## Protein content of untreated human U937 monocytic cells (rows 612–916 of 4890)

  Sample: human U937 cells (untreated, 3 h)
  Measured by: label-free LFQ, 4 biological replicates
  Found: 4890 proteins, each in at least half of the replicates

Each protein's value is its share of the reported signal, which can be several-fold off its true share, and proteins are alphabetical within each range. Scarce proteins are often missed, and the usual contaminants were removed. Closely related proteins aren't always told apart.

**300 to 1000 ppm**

| gene | name |
| --- | --- |
| ADAR | Double-stranded RNA-specific adenosine deaminase |
| AP1B1 | AP-1 complex subunit beta-1 |
| ATP5PD | ATP synthase peripheral stalk subunit d, mitochondrial |
| COLGALT1 | Procollagen galactosyltransferase 1 |
| COPB2 | Coatomer subunit beta' |
| DDX18 | ATP-dependent RNA helicase DDX18 |
| GBE1 | 1,4-alpha-glucan-branching enzyme |
| HP1BP3 | Heterochromatin protein 1-binding protein 3 |
| HPRT1 | Hypoxanthine-guanine phosphoribosyltransferase |
| MSH6 | DNA mismatch repair protein Msh6 |
| MTA2 | Metastasis-associated protein MTA2 |
| PLCB2 | 1-phosphatidylinositol 4,5-bisphosphate phosphodiesterase beta-2 |
| PNN | Pinin |
| PSMD6 | 26S proteasome non-ATPase regulatory subunit 6 |
| RBM39 | RNA-binding protein 39 |
| RPA2 | Replication protein A 32 kDa subunit |
| RPL37A | Large ribosomal subunit protein eL43 |
| SCP2 | Sterol carrier protein 2 |
| SERPINB2 | Plasminogen activator inhibitor 2 |
| SMCHD1 | Structural maintenance of chromosomes flexible hinge domain-containing protein 1 |
| SORD | Sorbitol dehydrogenase |
| TOMM70 | Mitochondrial import receptor subunit TOM70 |
| U2AF1 | Splicing factor U2AF 35 kDa subunit |

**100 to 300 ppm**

| gene | description |
| --- | --- |
| ABRACL | Costars family protein ABRACL |
| ACOT7 | Cytosolic acyl coenzyme A thioester hydrolase |
| ACTBL2 | Beta-actin-like protein 2 |
| ADH5 | Alcohol dehydrogenase class-3 |
| ADK | Adenosine kinase |
| ADSS2 | Adenylosuccinate synthetase isozyme 2 |
| AFG3L2 | Mitochondrial inner membrane m-AAA protease component AFG3L2 |
| AGPS | Alkyldihydroxyacetonephosphate synthase, peroxisomal |
| AHSA1 | Activator of 90 kDa heat shock protein ATPase homolog 1 |
| AIMP1 | Aminoacyl tRNA synthase complex-interacting multifunctional protein 1 |
| AIMP2 | Aminoacyl tRNA synthase complex-interacting multifunctional protein 2 |
| AKR1A1 | Aldo-keto reductase family 1 member A1 |
| ALDOC | Fructose-bisphosphate aldolase C |
| ANP32E | Acidic leucine-rich nuclear phosphoprotein 32 family member E |
| ANPEP | Aminopeptidase N |
| APEH | Acylamino-acid-releasing enzyme |
| API5 | Apoptosis inhibitor 5 |
| APOBR | Apolipoprotein B receptor |
| ARCN1 | Coatomer subunit delta |
| ARHGAP1 | Rho GTPase-activating protein 1 |
| ARHGAP45 | Rho GTPase-activating protein 45 |
| ARHGEF1 | Rho guanine nucleotide exchange factor 1 |
| ARL8B | ADP-ribosylation factor-like protein 8B |
| ARPC3 | Actin-related protein 2/3 complex subunit 3 |
| ATL3 | Atlastin-3 |
| ATP5F1C | ATP synthase F(1) complex subunit gamma, mitochondrial |
| ATP5IF1 | ATPase inhibitor, mitochondrial |
| ATP6V1B2 | V-type proton ATPase subunit B, brain isoform |
| ATXN2L | Ataxin-2-like protein |
| BASP1 | Brain acid soluble protein 1 |
| BAZ1B | Tyrosine-protein kinase BAZ1B |
| BLVRB | Flavin reductase (NADPH) |
| BTK | Tyrosine-protein kinase BTK |
| BUB3 | Mitotic checkpoint protein BUB3 |
| BYSL | Bystin |
| CD44 | CD44 antigen |
| CDK1 | Cyclin-dependent kinase 1 |
| CEBPZ | CCAAT/enhancer-binding protein zeta |
| CKAP4 | Cytoskeleton-associated protein 4 |
| CKAP5 | Cytoskeleton-associated protein 5 |
| CLINT1 | Clathrin interactor 1 |
| CLTA | Clathrin light chain A |
| CNBP | CCHC-type zinc finger nucleic acid binding protein |
| CNN2 | Calponin-2 |
| CORO1C | Coronin-1C |
| CPNE1 | Copine-1 |
| CPSF6 | Cleavage and polyadenylation specificity factor subunit 6 |
| CRIP1 | Cysteine-rich protein 1 |
| CS | Citrate synthase, mitochondrial |
| CSNK2A1 | Casein kinase II subunit alpha |
| CSRP1 | Cysteine and glycine-rich protein 1 |
| CTBP1 | C-terminal-binding protein 1 |
| CTPS1 | CTP synthase 1 |
| CUL4A | Cullin-4A |
| CYCS | Cytochrome c |
| DCTPP1 | dCTP pyrophosphatase 1 |
| DDT/DDTL | D-dopachrome decarboxylase |
| DEF6 | Differentially expressed in FDCP 6 homolog |
| DEK | Protein DEK |
| DIAPH1 | Protein diaphanous homolog 1 |
| DIS3 | Exosome complex exonuclease RRP44 |
| DKC1 | H/ACA ribonucleoprotein complex subunit DKC1 |
| DNAJA2 | DnaJ homolog subfamily A member 2 |
| DNAJB1 | DnaJ homolog subfamily B member 1 |
| DNAJC7 | DnaJ homolog subfamily C member 7 |
| DNM2 | Dynamin-2 |
| DRG1 | Developmentally-regulated GTP-binding protein 1 |
| DYNC1I2 | Cytoplasmic dynein 1 intermediate chain 2 |
| DYNC1LI1 | Cytoplasmic dynein 1 light intermediate chain 1 |
| ECH1 | Delta(3,5)-Delta(2,4)-dienoyl-CoA isomerase, mitochondrial |
| EIF2A | Eukaryotic translation initiation factor 2A |
| EIF3E | Eukaryotic translation initiation factor 3 subunit E |
| EIF3F | Eukaryotic translation initiation factor 3 subunit F |
| EIF3H | Eukaryotic translation initiation factor 3 subunit H |
| EIF4G2 | Eukaryotic translation initiation factor 4 gamma 2 |
| EIF5 | Eukaryotic translation initiation factor 5 |
| EIF6 | Eukaryotic translation initiation factor 6 |
| EMD | Emerin |
| ERLIN1 | Erlin-1 |
| ERO1A | ERO1-like protein alpha |
| ERP29 | Endoplasmic reticulum resident protein 29 |
| ERP44 | Endoplasmic reticulum resident protein 44 |
| ESYT1 | Extended synaptotagmin-1 |
| ESYT2 | Extended synaptotagmin-2 |
| FARSA | Phenylalanine--tRNA ligase alpha subunit |
| FARSB | Phenylalanine--tRNA ligase beta subunit |
| FUS | RNA-binding protein FUS |
| G3BP2 | Ras GTPase-activating protein-binding protein 2 |
| GLRX3 | Glutaredoxin-3 |
| GLS | Glutaminase kidney isoform, mitochondrial |
| GLUL | Glutamine synthetase |
| GORASP2 | Golgi reassembly-stacking protein 2 |
| GOT2 | Aspartate aminotransferase, mitochondrial |
| GRB2 | Growth factor receptor-bound protein 2 |
| GRPEL1 | GrpE protein homolog 1, mitochondrial |
| GSPT1 | Eukaryotic peptide chain release factor GTP-binding subunit ERF3A |
| H0YHG0 | DnaJ homolog subfamily C member 14 |
| H1-10 | Histone H1.10 |
| H2BC21/H2BC3/H2BC11 | Histone H2B type 2-E |
| HADH | Hydroxyacyl-coenzyme A dehydrogenase, mitochondrial |
| HDAC1 | Histone deacetylase 1 |
| HDLBP | Vigilin |
| HEATR1 | HEAT repeat-containing protein 1 |
| HEXA | Beta-hexosaminidase subunit alpha |
| HEXB | Beta-hexosaminidase subunit beta |
| HK2 | Hexokinase-2 |
| HLA-A | HLA class I histocompatibility antigen, A alpha chain |
| HMGN1 | Non-histone chromosomal protein HMG-14 |
| HNRNPH3 | Heterogeneous nuclear ribonucleoprotein H3 |
| HNRNPUL1 | Heterogeneous nuclear ribonucleoprotein U-like protein 1 |
| HTATSF1 | 17S U2 SnRNP complex component HTATSF1 |
| IARS2 | Isoleucine--tRNA ligase, mitochondrial |
| IDH3A | Isocitrate dehydrogenase [NAD] subunit alpha, mitochondrial |
| IDH3B | Isocitrate dehydrogenase [NAD] subunit beta, mitochondrial |
| IDI1 | Isopentenyl-diphosphate Delta-isomerase 1 |
| IGF2BP3 | Insulin-like growth factor 2 mRNA-binding protein 3 |
| INPP5D | Phosphatidylinositol 3,4,5-trisphosphate 5-phosphatase 1 |
| IPO7 | Importin-7 |
| ITPA | Inosine triphosphate pyrophosphatase |
| KIF15 | Kinesin-like protein KIF15 |
| KIF2C | Kinesin-like protein KIF2C |
| KPNA3 | Importin subunit alpha-4 |
| KTN1 | Kinectin |
| LAMP2 | Lysosome-associated membrane glycoprotein 2 |
| LARP1 | La-related protein 1 |
| LBR | Delta(14)-sterol reductase LBR |
| LETM1 | Mitochondrial proton/calcium exchanger protein |
| LIG1 | DNA ligase 1 |
| LSP1 | Lymphocyte-specific protein 1 |
| LTA4H | Leukotriene A-4 hydrolase |
| MAGOHB | Protein mago nashi homolog 2 |
| MARS1 | Methionine--tRNA ligase, cytoplasmic |
| MAT2A | S-adenosylmethionine synthase isoform type-2 |
| ME2 | NAD-dependent malic enzyme, mitochondrial |
| MSH2 | DNA mismatch repair protein Msh2 |
| MT2A/MT1G | Metallothionein-2 |
| MTREX | Exosome RNA helicase MTR4 |
| NAA50 | N-alpha-acetyltransferase 50 |
| NAMPT | Nicotinamide phosphoribosyltransferase |
| NAPA | Alpha-soluble NSF attachment protein |
| NAPRT | Nicotinate phosphoribosyltransferase |
| NAT10 | RNA cytidine acetyltransferase |
| NCAPD2 | Condensin complex subunit 1 |
| NCAPH | Condensin complex subunit 2 |
| NDRG1 | Protein NDRG1 |
| NNT | NAD(P) transhydrogenase, mitochondrial |
| NOMO2/NOMO3 | BOS complex subunit NOMO2 |
| NOP2 | 28S rRNA (cytosine(4447)-C(5))-methyltransferase |
| NPC2 | NPC intracellular cholesterol transporter 2 |
| NPEPPS | Puromycin-sensitive aminopeptidase |
| NUDT21 | Cleavage and polyadenylation specificity factor subunit 5 |
| OTUB1 | Ubiquitin thioesterase OTUB1 |
| P3H1 | Prolyl 3-hydroxylase 1 |
| PABPC4 | Polyadenylate-binding protein 4 |
| PAK2 | Serine/threonine-protein kinase PAK 2 |
| PCM1 | Pericentriolar material 1 protein |
| PDHA1 | Pyruvate dehydrogenase E1 component subunit alpha, somatic form, mitochondrial |
| PDXDC1 | Pyridoxal-dependent decarboxylase domain-containing protein 1 |
| PITRM1 | Presequence protease, mitochondrial |
| PLOD3 | Multifunctional procollagen lysine hydroxylase and glycosyltransferase LH3 |
| PPIF | Peptidyl-prolyl cis-trans isomerase F, mitochondrial |
| PPP2CA | Serine/threonine-protein phosphatase 2A catalytic subunit alpha isoform |
| PPP2R2A | Serine/threonine-protein phosphatase 2A 55 kDa regulatory subunit B alpha isoform |
| PPT1 | Palmitoyl-protein thioesterase 1 |
| PRDX2 | Peroxiredoxin-2 |
| PRDX5 | Peroxiredoxin-5, mitochondrial |
| PRMT1 | Protein arginine N-methyltransferase 1 |
| PRPF40A | Pre-mRNA-processing factor 40 homolog A |
| PRPF6 | Pre-mRNA-processing factor 6 |
| PRPS1 | Ribose-phosphate pyrophosphokinase 1 |
| PRTN3 | Myeloblastin |
| PSAT1 | Phosphoserine aminotransferase |
| PSIP1 | PC4 and SFRS1-interacting protein |
| PSMA2 | Proteasome subunit alpha type-2 |
| PSMA4 | Proteasome subunit alpha type-4 |
| PSMA6 | Proteasome subunit alpha type-6 |
| PSMB2 | Proteasome subunit beta type-2 |
| PSMB8 | Proteasome subunit beta type-8 |
| PSMC2 | 26S proteasome regulatory subunit 7 |
| PSMC3 | 26S proteasome regulatory subunit 6A |
| PSMC5 | 26S proteasome regulatory subunit 8 |
| PSMC6 | 26S proteasome regulatory subunit 10B |
| PSMD12 | 26S proteasome non-ATPase regulatory subunit 12 |
| PSMD13 | 26S proteasome non-ATPase regulatory subunit 13 |
| PSMD4 | 26S proteasome non-ATPase regulatory subunit 4 |
| PSMD7 | 26S proteasome non-ATPase regulatory subunit 7 |
| PSME2 | Proteasome activator complex subunit 2 |
| PTPRC | Receptor-type tyrosine-protein phosphatase C |
| PUF60 | Poly(U)-binding-splicing factor PUF60 |
| RAB14 | Ras-related protein Rab-14 |
| RAB2A | Ras-related protein Rab-2A |
| RAB44 | Ras-related protein Rab-44 |
| RAC1 | Ras-related C3 botulinum toxin substrate 1 |
| RAD23B | UV excision repair protein RAD23 homolog B |
| RAP1B/RAP1BL | Ras-related protein Rap-1b |
| RASAL3 | RAS protein activator like-3 |
| RBM10 | RNA-binding protein 10 |
| RBM25 | RNA-binding protein 25 |
| RBM3 | RNA-binding protein 3 |
| RBM8A | RNA-binding protein 8A |
| RCC1 | Regulator of chromosome condensation |
| RCSD1 | CapZ-interacting protein |
| RIF1 | Telomere-associated protein RIF1 |
| RNPEP | Aminopeptidase B |
| RPL35 | Large ribosomal subunit protein uL29 |
| RPL36A | Large ribosomal subunit protein eL42 |
| RPS10 | Small ribosomal subunit protein eS10 |
| RPS27 | Small ribosomal subunit protein eS27 |
| RPS27L | Ribosomal protein eS27-like |
| RPS6KA1 | Ribosomal protein S6 kinase alpha-1 |
| RRP12 | RRP12-like protein |
| RRP1B | Ribosomal RNA processing protein 1 homolog B |
| SAE1 | SUMO-activating enzyme subunit 1 |
| SATB1 | DNA-binding protein SATB1 |
| SEC31A | Protein transport protein Sec31A |
| SEPTIN7 | Septin-7 |
| SF3A2 | Splicing factor 3A subunit 2 |
| SH3BGRL | Adapter SH3BGRL |
| SKIC3 | Superkiller complex protein 3 |
| SKP1 | S-phase kinase-associated protein 1 |
| SLC25A3 | Solute carrier family 25 member 3 |
| SLC25A6 | ADP/ATP translocase 3 |
| SLIRP | SRA stem-loop-interacting RNA-binding protein, mitochondrial |
| SLK | STE20-like serine/threonine-protein kinase |
| SLTM | SAFB-like transcription modulator |
| SMS | Spermine synthase |
| SNRNP40 | U5 small nuclear ribonucleoprotein 40 kDa protein |
| SNRPA | U1 small nuclear ribonucleoprotein A |
| SNRPA1 | U2 small nuclear ribonucleoprotein A' |
| SNRPD1 | Small nuclear ribonucleoprotein Sm D1 |
| SNX2 | Sorting nexin-2 |
| SNX5 | Sorting nexin-5 |
| SON | Protein SON |
| SPART | Spartin |
| SRM | Spermidine synthase |
| SRP68 | Signal recognition particle subunit SRP68 |
| SRRM1 | Serine/arginine repetitive matrix protein 1 |
| SRSF2 | Serine/arginine-rich splicing factor 2 |
| SSR4 | Translocon-associated protein subunit delta |
| STT3B | Dolichyl-diphosphooligosaccharide--protein glycosyltransferase subunit STT3B |
| SUGT1 | Protein SGT1 homolog |
| SUMO2 | Small ubiquitin-related modifier 2 |
| TARDBP | TAR DNA-binding protein 43 |
| TARS1 | Threonine--tRNA ligase 1, cytoplasmic |
| TBCA | Tubulin-specific chaperone A |
| TBRG4 | FAST kinase domain-containing protein 4 |
| TCEA1 | Transcription elongation factor A protein 1 |
| TCERG1 | Transcription elongation regulator 1 |
| TFRC | Transferrin receptor protein 1 |
| THOP1 | Thimet oligopeptidase |
| TMA7 | Translation machinery-associated protein 7 |
| TOR1AIP1 | Torsin-1A-interacting protein 1 |
| TPD52L2 | Tumor protein D54 |
| TRIM4 | E3 ubiquitin-protein ligase TRIM4 |
| TSNAX | Translin-associated protein X |
| TUBA4A | Tubulin alpha-4A chain |
| TYMS | Thymidylate synthase |
| U2SURP | U2 snRNP-associated SURP motif-containing protein |
| UBAP2L | Ubiquitin-associated protein 2-like |
| UBE2M | NEDD8-conjugating enzyme Ubc12 |
| UBE2N/UBE2NL | Ubiquitin-conjugating enzyme E2 N |
| UBTF | Nucleolar transcription factor 1 |
| UCHL3 | Ubiquitin carboxyl-terminal hydrolase isozyme L3 |
| UGGT1 | UDP-glucose:glycoprotein glucosyltransferase 1 |
| UHRF1 | E3 ubiquitin-protein ligase UHRF1 |
| UQCRC1 | Cytochrome b-c1 complex subunit 1, mitochondrial |
| UQCRH | Cytochrome b-c1 complex subunit 6, mitochondrial |
| USO1 | General vesicular transport factor p115 |
| USP14 | Ubiquitin carboxyl-terminal hydrolase 14 |
| USP5 | Ubiquitin carboxyl-terminal hydrolase 5 |
| USP7 | Ubiquitin carboxyl-terminal hydrolase 7 |
| UTRN | Utrophin |
| VBP1 | Prefoldin subunit 3 |
| VDAC2 | Non-selective voltage-gated ion channel VDAC2 |
| WAS | Actin nucleation-promoting factor WAS |
| XPO5 | Exportin-5 |
| XRN2 | 5'-3' exoribonuclease 2 |
| YTHDF2 | YTH domain-containing family protein 2 |
| YWHAH | 14-3-3 protein eta |
| ZC3H15 | Zinc finger CCCH domain-containing protein 15 |
| ZC3HAV1 | Zinc finger CCCH-type antiviral protein 1 |
| ZNF207 | BUB3-interacting and GLEBS motif-containing protein ZNF207 |